NP_001231379.1 nucleoside diphosphate kinase 3 isoform 2 precursor in Sus scrofa

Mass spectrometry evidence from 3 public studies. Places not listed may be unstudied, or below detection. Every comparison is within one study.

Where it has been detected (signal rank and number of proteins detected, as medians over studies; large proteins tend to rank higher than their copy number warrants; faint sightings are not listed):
* muscle satellite cells: no. 210 of 2700 (1 study)
* heart: no. 440 of 1700 (1 study)
* maxillary alveolar bone: no. 250 of 430 (1 study)
* skeletal muscle: no. 680 of 1400 (1 study)